== Proteasome subunit beta (PF3D7_0518300), Plasmodium falciparum ==

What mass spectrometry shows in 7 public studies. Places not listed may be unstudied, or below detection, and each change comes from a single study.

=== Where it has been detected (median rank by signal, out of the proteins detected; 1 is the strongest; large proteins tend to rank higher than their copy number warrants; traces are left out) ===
  stage V gametocytes: rank 190 of 2300 (1 study)
  asexual blood stage (Plasmodium falciparum with Homo sapiens): rank 380 of 5900 (1 study)
  cultured cells: rank 380 of 3800 (2 studies, 360 to 400)
  cultured cells (Plasmodium falciparum with Homo sapiens): rank 690 of 2500 (1 study)
  gametocytes: rank 790 of 3300 (2 studies, 240 to 1300)

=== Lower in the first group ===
  Plasmodium falciparum parasites in cultured human red blood cells, whole cell lysate | GID2 knockout vs wild type | 1.7× (n=5)
  Plasmodium falciparum IGP2 gametocytes in cultured human red blood cells | DPL deletion vs wild type, day 12 | 1.5× (n=4)

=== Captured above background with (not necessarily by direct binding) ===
  streptavidin pull-downs from schizont-stage Plasmodium falciparum NF54 parasites cultured in human erythrocytes | PfSAMS-GFP-BirA pull-down vs wild-type NF54 control pull-down | 3.3× (n=3)